Title: Aerolysin-like (loc564660) in Danio rerio [A0A140LH64]

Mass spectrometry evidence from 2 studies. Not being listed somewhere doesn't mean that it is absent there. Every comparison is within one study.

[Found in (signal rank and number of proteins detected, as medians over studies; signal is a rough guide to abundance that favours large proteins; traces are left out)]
eye	no. 660 of 2700 (1 study)

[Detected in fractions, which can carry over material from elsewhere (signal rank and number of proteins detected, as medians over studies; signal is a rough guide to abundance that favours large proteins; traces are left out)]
lens, cortex	no. 53 of 1600 (1 study)
lens, nucleus	no. 61 of 1500 (1 study)